## IKBIP Inhibitor of nuclear factor kappa-B kinase-interacting protein in Homo sapiens (entries 1 to 280 of 840)

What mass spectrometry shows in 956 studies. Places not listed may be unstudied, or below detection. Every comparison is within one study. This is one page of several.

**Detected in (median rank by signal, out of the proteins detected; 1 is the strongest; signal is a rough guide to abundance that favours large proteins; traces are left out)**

* osteoblasts: #93 of 7100 (1 study)
* pancreatic stroma: #90 of 5300 (1 study)
* proximal tubular epithelial cells: #99 of 6400 (1 study)
* exocrine pancreas parenchyma: #250 of 5900 (1 study)
* N/TERT-1 keratinocytes: #280 of 6900 (1 study)
* astrocytes (Homo sapiens with Human immunodeficiency virus 1 with Severe acute respiratory syndrome coronavirus 2): #260 of 5600 (1 study)
* BJ fibroblasts: #190 of 2500 (1 study)
* hepatic stellate cells: #300 of 6400 (1 study)
* astrocytes (Homo sapiens with Severe acute respiratory syndrome coronavirus 2): #290 of 5600 (1 study)
* HFF-1 cells (Homo sapiens with Human betaherpesvirus 5): #280 of 5100 (1 study)
* HFFF2 cells: #320 of 6700 (1 study)
* mesangial cells: #330 of 6800 (1 study)
* valve interstitial cells: #350 of 7600 (1 study)
* giant cell tumor of bone cells: #340 of 7000 (1 study)
* EA.hy926 cells: #380 of 7900 (2 studies, 180 to 570)
* HSMM-C3 cells: #280 of 4100 (1 study)
* gingival fibroblasts (Homo sapiens with Human alphaherpesvirus 1): #330 of 5200 (1 study)
* TIG-3 cells: #390 of 6700 (1 study)
* podocytes: #260 of 2700 (2 studies, 170 to 340)
* kidney tubular epithelial cells: #490 of 9200 (1 study)
* CuFi-5 cells: #310 of 3700 (1 study)
* gingival epithelial cells: #180 of 1100 (1 study)
* HFFF2 cells (Homo sapiens with Human betaherpesvirus 5): #440 of 6800 (1 study)
* fibroblasts (Homo sapiens with Human betaherpesvirus 5): #450 of 6900 (1 study)
* placenta barrier model: #480 of 7000 (1 study)
* IMR-90 cells: #500 of 7500 (1 study)
* iPSC-derived cardioids: #400 of 4600 (1 study)
* pericytes (Homo sapiens with Human immunodeficiency virus 1 with Severe acute respiratory syndrome coronavirus 2): #480 of 6500 (1 study)
* LPS141 cells: #480 of 6600 (1 study)
* liver sinusoidal endothelial cells: #490 of 6800 (1 study)
* dermal fibroblasts: #440 of 5300 (10 studies, middle half 400 to 560)
* WI-38 cells: #300 of 2500 (1 study)
* iPSC-derived endothelial cells: #500 of 6700 (1 study)
* fibroblasts (Homo sapiens with Murine respirovirus): #520 of 7300 (1 study)
* Huh7 cells (Homo sapiens with MERS coronavirus): #510 of 6900 (1 study)
* HFFF-TERT fibroblasts (Homo sapiens with Vaccinia virus): #510 of 6900 (2 studies, 430 to 600)
* pericytes (Homo sapiens with Severe acute respiratory syndrome coronavirus 2): #510 of 6500 (1 study)
* bone marrow stromal stem cells: #390 of 3700 (1 study)
* HFFF-TERT fibroblasts: #530 of 6900 (2 studies, 470 to 590)
* myoblasts (Homo sapiens with Zika virus): #370 of 3300 (1 study)
* cultured adipocytes: #500 of 6000 (1 study)
* blood outgrowth endothelial cells: #590 of 8300 (1 study)
* MRC-5 cells (Homo sapiens with Simian adenovirus Y25 with Severe acute respiratory syndrome coronavirus 2): #510 of 5900 (1 study)
* fibroblasts: #510 of 5700 (6 studies, 400 to 910)
* lentoid bodies: #640 of 8700 (1 study)
* liver endothelial cells: #640 of 8400 (1 study)
* HFE145 cells: #340 of 2400 (1 study)
* HFF-1 cells: #490 of 4700 (4 studies, 410 to 610)
* mesenchymal stem cells: #500 of 4800 (4 studies, 380 to 1200)
* HBLAK cells: #370 of 2400 (1 study)
* BJ-5ta cells: #610 of 6400 (1 study)
* 3D bone model: #450 of 3300 (1 study)
* cardiac endothelial cells: #720 of 8400 (1 study)
* HFF-1 cells (Homo sapiens with Monkeypox virus): #440 of 3000 (1 study)
* astrocytes: #560 of 4800 (2 studies, 250 to 870)
* osteosarcoma cells: #690 of 7100 (1 study)
* ARPE-19 cells: #670 of 6600 (2 studies, 380 to 960)
* cancer-associated fibroblasts: #670 of 6700 (2 studies, 450 to 900)
* ERα-CALUX cells: #580 of 4700 (1 study)
* HK-2 cells (Homo sapiens with Severe acute respiratory syndrome coronavirus 2): #560 of 4300 (1 study)
* synovial membrane: #710 of 7000 (1 study)
* foreskin fibroblasts: #480 of 3000 (3 studies, 460 to 770)
* MRC-5 cells: #520 of 3500 (3 studies, 470 to 1200)
* cartilage chondrocytes: #490 of 3100 (1 study)
* intracellular in epithelial cells (Pseudomonas aeruginosa with Homo sapiens): #580 of 4200 (1 study)
* aortic endothelial cells: #700 of 6100 (2 studies, 690 to 720)
* HLE-B3 cells: #620 of 4600 (1 study)
* cholangiocytes: #780 of 7500 (1 study)
* endometrial stromal cells: #320 of 1300 (1 study)
* skin fibroblasts: #580 of 4100 (9 studies, middle half 500 to 850)
* myospheres: #460 of 2500 (1 study)
* RCC4 cells: #750 of 6300 (1 study)
* HFFF-TERT fibroblasts (Homo sapiens with Human betaherpesvirus 5): #800 of 7000 (2 studies, 690 to 910)
* iPSC-derived astrocytes (Homo sapiens with JC polyomavirus): #830 of 7600 (1 study)
* amniotic fluid cells: #500 of 2700 (1 study)
* coronary artery endothelial cells: #600 of 3900 (4 studies, 300 to 940)
* RH36 cells: #630 of 4300 (1 study)
* SNU-423 cells: #780 of 6600 (1 study)
* bone marrow mesenchymal stem cells: #610 of 4000 (3 studies, 110 to 690)
* LM2 cells: #830 of 7400 (1 study)
* SNU-387 cells: #770 of 6300 (2 studies, 500 to 1000)
* ACHN cells: #570 of 3400 (1 study)
* ovarian clear cell carcinoma cells: #770 of 6100 (1 study)
* endothelial colony forming cells: #900 of 8300 (1 study)
* SW1710 cells: #500 of 2500 (1 study)
* 143B cells: #660 of 4500 (1 study)
* WM239A cells: #840 of 7200 (1 study)
* bone marrow stromal cells: #520 of 2800 (2 studies, 460 to 600)
* cardiac fibroblasts: #560 of 3200 (2 studies, 490 to 630)
* pleura: #760 of 5500 (1 study)
* pericytes: #820 of 6500 (1 study)
* MFM223 and MDA-MB-231 cells: #860 of 6900 (1 study)
* lung endothelial cells: #960 of 8500 (1 study)
* brain endothelial cells: #960 of 8500 (1 study)
* olfactory neuroepithelial cells: #570 of 2900 (1 study)
* cytotrophoblast progenitor cells: #560 of 2900 (1 study)
* aortic smooth muscle cells: #780 of 5300 (1 study)
* RD cells: #950 of 7700 (2 studies, 690 to 1200)
* HMC3 cells: #970 of 8100 (2 studies, 560 to 1400)
* HUVEC: #840 of 6000 (7 studies, 280 to 1100)
* trophectoderm stem cells: #600 of 3000 (1 study)
* kidney endothelial cells: #1000 of 8500 (1 study)
* A549 cells (Homo sapiens with Simian adenovirus Y25 with Severe acute respiratory syndrome coronavirus 2): #880 of 6400 (1 study)
* Tig120 fibroblasts: #650 of 3500 (1 study)
* articular chondrocytes: #950 of 7200 (1 study)
* brain microvascular endothelial cells: #790 of 4900 (5 studies, 380 to 1200)
* dermal lymphatic endothelial cells: #780 of 4600 (1 study)
* coronary artery smooth muscle cells: #700 of 3600 (2 studies, 690 to 700)
* myoblasts: #600 of 2700 (2 studies, 400 to 800)
* K029A cells: #960 of 6600 (1 study)
* bone marrow mesenchymal stromal cells: #830 of 4800 (2 studies, 700 to 960)
* adipose-derived stem cells: #660 of 3100 (1 study)
* HFFF-TERT fibroblasts (Homo sapiens with human cytomegalovirus): #920 of 5800 (1 study)
* 1321N1 cells: #1300 of 11000 (1 study)
* synovial fibroblasts: #790 of 4100 (2 studies, 450 to 1100)
* iPSC-derived astrocytes: #1000 of 6800 (4 studies, 440 to 1200)
* glioblastoma cells: #1000 of 6400 (5 studies, 700 to 2900)
* dermal microvascular endothelial cells: #1000 of 6700 (2 studies, 720 to 1400)
* SK-N-SH cells (Homo sapiens with Severe acute respiratory syndrome coronavirus 2): #870 of 4600 (1 study)
* MDA-MB-231 cells: #860 of 4600 (34 studies, middle half 680 to 1000)
* skeletal muscle myotubes: #750 of 3400 (2 studies, 700 to 800)
* fibroblasts (Homo sapiens with human cytomegalovirus): #1000 of 6600 (1 study)
* bile duct: #890 of 4600 (1 study)
* 1BR3-hTERT cells: #1200 of 7400 (1 study)
* HT-1080 cells: #1100 of 6600 (4 studies, 540 to 1300)
* QH cells: #800 of 3500 (1 study)
* HepG2 cells: #1100 of 6000 (20 studies, middle half 930 to 1500)
* OKF6/TERT1 cells: #880 of 4100 (1 study)
* SIG-M5 cells: #1000 of 5800 (1 study)
* Flp-In T-REx 293 cells: #1300 of 8300 (1 study)
* SKOV3-IP1 cells: #1100 of 6300 (1 study)
* craniopharyngioma: #1000 of 5300 (1 study)
* SGBS preadipocytes: #720 of 2600 (1 study)
* endothelial cells: #740 of 2700 (2 studies, 540 to 930)
* RPTEC/TERT1 cells: #830 of 3300 (2 studies, 750 to 900)
* retinal pigment epithelium: #1200 of 7100 (1 study)
* intrahepatic cholangiocarcinoma cell lines: #740 of 2700 (1 study)
* Calu-3 cells: #1200 of 7400 (2 studies, 540 to 1900)
* placental villi (Homo sapiens with Zika virus): #830 of 3200 (1 study)
* HCA2 fibroblasts: #650 of 2000 (1 study)
* A549 cells (Homo sapiens with Influenza A virus): #1200 of 7100 (4 studies, 1200 to 1600)
* tumor pericytes: #1100 of 5600 (1 study)
* hCMEC/D3 cells: #1100 of 5500 (2 studies, 450 to 1800)
* RPE1 cells: #920 of 3800 (4 studies, 710 to 1300)
* JHOC-5 cells: #1200 of 6900 (2 studies, 1200 to 1300)
* AC16 cells: #1200 of 6500 (2 studies, 980 to 1500)
* T24 cells: #1000 of 4400 (4 studies, 660 to 1100)
* bronchial epithelial cells (Homo sapiens with Severe acute respiratory syndrome coronavirus 2): #1100 of 5400 (1 study)
* Ishikawa cells: #1100 of 5400 (2 studies, 1100 to 1200)
* MEL202 R625G-DEG cells: #1400 of 7900 (1 study)
* placental villi: #880 of 3200 (1 study)
* H4 cells: #1100 of 5100 (1 study)
* HFF cells infected with parasites (Toxoplasma gondii with Homo sapiens): #990 of 4000 (1 study)
* limbal epithelial stem cells: #1000 of 4100 (1 study)
* testicular peritubular cells: #800 of 2600 (2 studies, 790 to 810)
* Huh7 cells: #1300 of 7000 (12 studies, middle half 890 to 1800)
* lung microvascular endothelial cells: #1100 of 4600 (1 study)
* medulla-derived Silk-Ovarioids: #380 of 580 (1 study)
* Huh7 cells (Homo sapiens with Severe acute respiratory syndrome coronavirus 2): #1200 of 5900 (2 studies, 940 to 1500)
* fibroblastic foci: #830 of 2700 (1 study)
* GAMG cells: #1300 of 7000 (2 studies, 1300 to 1400)
* A549-hACE2 cells: #1300 of 6700 (1 study)
* A1847 cells: #1100 of 4400 (1 study)
* Calu-3 cells (Homo sapiens with Severe acute respiratory syndrome coronavirus 2): #1400 of 7400 (3 studies, 850 to 2100)
* SiHa cells (Homo sapiens with Human papillomavirus type 16): #1000 of 3900 (1 study)
* cortex-derived Silk-Ovarioids: #390 of 580 (1 study)
* DKFZ-BT66 cells: #1200 of 5700 (1 study)
* bronchial epithelial cells (Homo sapiens with Severe acute respiratory syndrome-related coronavirus): #1200 of 5400 (1 study)
* Caki-1 cells: #770 of 2200 (3 studies, 740 to 1200)
* Huh7 cells (Homo sapiens with SARS coronavirus): #1300 of 6500 (1 study)
* NCI-H23 cells: #1300 of 6100 (2 studies, 690 to 1900)
* U2OS cells: #1300 of 5900 (16 studies, middle half 1100 to 1500)
* H4 neuroglioma cells: #980 of 3500 (1 study)
* A549-hACE2 cells (Homo sapiens with Severe acute respiratory syndrome coronavirus 2): #1400 of 6700 (1 study)
* internal thoracic artery endothelial cells: #920 of 3000 (1 study)
* A549 cells: #1300 of 6300 (26 studies, middle half 1100 to 1500)
* bladder cancer cell lines: #1200 of 4900 (1 study)
* HepAD38 cells: #1100 of 4400 (1 study)
* C3A cells: #990 of 3400 (1 study)
* H226 cells: #950 of 3100 (1 study)
* BLM cells: #1500 of 7700 (1 study)
* CHME3 cells: #1100 of 3800 (1 study)
* umbilical vein endothelial cells: #1300 of 5400 (5 studies, 700 to 2400)
* Hs 578T cells: #1300 of 5600 (2 studies, 190 to 2400)
* iPSC-derived cardiac cells: #1400 of 6800 (1 study)
* LX-2 cells: #1500 of 7300 (2 studies, 1300 to 1700)
* temporal artery: #1100 of 4200 (1 study)
* N/TERT keratinocytes: #1200 of 4700 (1 study)
* A549 cells (Homo sapiens with Human adenovirus C serotype 5): #1300 of 5600 (1 study)
* HUVEC-CS cells: #1300 of 5900 (1 study)
* meibomian gland carcinoma cells: #1100 of 3800 (1 study)
* SUM159PT cells: #1300 of 5600 (5 studies, 920 to 2600)
* A549 cells (Homo sapiens with Severe acute respiratory syndrome coronavirus 2): #1200 of 4500 (3 studies, 800 to 1300)
* brown adipocytes: #980 of 3100 (1 study)
* SK-OV-3 cells: #1100 of 3900 (5 studies, 870 to 1900)
* DKFZ-BT40 cells: #1300 of 5600 (1 study)
* pancreatic cancer cells: #1400 of 6300 (3 studies, 550 to 1800)
* head and neck squamous cell carcinoma tumor: #1700 of 9200 (1 study)
* myotubes: #900 of 2500 (3 studies, 480 to 1300)
* Ewing sarcoma cells: #1500 of 7300 (1 study)
* differentiated neural progenitor cells: #1400 of 5900 (1 study)
* BEAS-2B cells: #1300 of 5100 (2 studies, 920 to 1700)
* A-498 cells: #1300 of 5300 (2 studies, 550 to 2100)
* pancreatic tumor stroma: #790 of 1900 (1 study)
* ML-2 cells: #1400 of 5800 (1 study)
* Huh7 cells (Homo sapiens with Poliovirus): #770 of 1800 (1 study)
* HEK293A cells: #1200 of 4400 (1 study)
* midbrain organoids: #1500 of 6300 (1 study)
* NCI-H1650 cells: #1100 of 3300 (1 study)
* SK-HEP-1 cells: #1100 of 3600 (1 study)
* renal proximal tubular epithelial cells: #1600 of 7500 (1 study)
* renal proximal tubular epithelial cells (Homo sapiens with BK polyomavirus): #1600 of 7500 (1 study)
* granulosa cells: #1200 of 4000 (4 studies, 780 to 1300)
* OMM2.3 cells: #1100 of 3300 (1 study)
* BeWo b30 cells: #1200 of 4000 (1 study)
* BT12 cells: #910 of 2400 (1 study)
* A549 cells (Homo sapiens with Influenza B virus): #1400 of 5300 (1 study)
* BT-549 cells: #1400 of 5900 (4 studies, 1100 to 2500)
* A549-ACE2 cells: #1400 of 5700 (3 studies, 210 to 1900)
* bronchial epithelial cells: #1200 of 3700 (3 studies, 1200 to 1900)
* MD55A3 cells: #1700 of 7700 (1 study)
* A549-ACE2 cells (Homo sapiens with Severe acute respiratory syndrome coronavirus 2): #1400 of 5700 (3 studies, 280 to 1900)
* iPSC-derived myoblasts: #1500 of 5700 (1 study)
* iPSC-derived midbrain progenitor cells: #1600 of 6700 (1 study)
* MOLM-13 cells: #1700 of 7600 (2 studies, 1500 to 1900)
* A549-ACE2 cells (Homo sapiens with Severe acute respiratory syndrome-related coronavirus): #1500 of 5700 (1 study)
* SK-N-SH cells: #1100 of 3300 (1 study)
* dental pulp stem cells: #1300 of 4400 (1 study)
* HBEC3-KT cells: #1300 of 4600 (1 study)
* pancreatic tumor: #1400 of 5100 (4 studies, 840 to 1600)
* pancreas: #1600 of 6400 (2 studies, 1400 to 1800)
* SK-MEL-28 cells: #1700 of 7000 (2 studies, 1500 to 1800)
* NB4 cells: #1500 of 6000 (1 study)
* MNT-1 cells: #1500 of 5800 (2 studies, 710 to 2300)
* OV231 cells: #1700 of 7200 (1 study)
* hTERT RPE-1 cells: #1700 of 7100 (3 studies, 1100 to 1700)
* 2102Ep cells: #1100 of 3200 (1 study)
* THP-1 macrophages (Homo sapiens with Vaccinia virus): #1700 of 7200 (1 study)
* SK-MEL-2 cells: #1600 of 6600 (1 study)
* neural stem cells: #1800 of 8400 (2 studies, 1500 to 2200)
* LN-18 cells: #960 of 2300 (1 study)
* SU.86.86 cells: #1800 of 7900 (1 study)
* GSC456 glioblastoma stem cells: #1700 of 7000 (1 study)
* AC16 cells (Homo sapiens with Severe acute respiratory syndrome coronavirus 2): #1400 of 4400 (1 study)
* occipital artery: #1300 of 4200 (1 study)
* Huh7 cells (Homo sapiens with Zika virus): #880 of 1800 (1 study)
* microglia: #1800 of 7200 (1 study)
* metastatic pancreatic ductal adenocarcinoma tumor: #1700 of 7000 (1 study)
* KGN cells: #1400 of 4100 (3 studies, 1100 to 1400)
* CHLA-266 cells: #1100 of 2700 (1 study)
* T-REx-293 cells: #1800 of 7100 (2 studies, 1500 to 2100)
* AsPC-1 cells: #1400 of 4000 (3 studies, 850 to 2700)
* DU145 cells: #1700 of 6200 (2 studies, 1500 to 1900)
* low-grade serous ovarian carcinoma cell lines: #1600 of 5500 (1 study)
* adipocytes: #1300 of 3700 (2 studies, 1000 to 1600)
* SCC61 cells: #1300 of 3300 (1 study)
* Huh7 cells (Homo sapiens with Dengue virus): #940 of 1800 (1 study)
* PSN1 cells: #2100 of 8900 (1 study)
* 1411H cells: #1000 of 2100 (1 study)
* SCC-25 cells: #1300 of 3300 (1 study)
* ACH-3P cells: #1100 of 2600 (1 study)
* UMRC-2 cells: #1100 of 2400 (1 study)
* bone marrow mesenchymal progenitor cells: #1300 of 3500 (1 study)
* Caki-2 cells: #1300 of 3300 (1 study)
* Hep3B2.1-7 cells: #1800 of 6600 (1 study)
* pancreatic cancer cell lines: #1300 of 3500 (1 study)
* SF188 cells: #1200 of 2800 (1 study)
* VL-17A cells: #1800 of 6100 (1 study)
* ovarian tumor: #1900 of 7300 (3 studies, 1200 to 2800)
* ECRF24 cells: #1300 of 3300 (1 study)
* Huh-7 Lunet cells: #1200 of 2700 (1 study)
* SaOS-2 cells: #1700 of 5400 (2 studies, 1400 to 2000)
* H460 cells: #1300 of 3000 (1 study)
* LN-229 cells: #1200 of 2900 (1 study)
* liver spheroids: #1800 of 5900 (1 study)
* Flp-In 293 cells: #2100 of 7700 (1 study)
* RD cells (Homo sapiens with Enterovirus A71): #1200 of 2600 (1 study)
* melanoma: #2000 of 7300 (1 study)
* PLB-985 cells: #1800 of 5900 (1 study)
* iPSC-derived podocytes: #1400 of 3400 (1 study)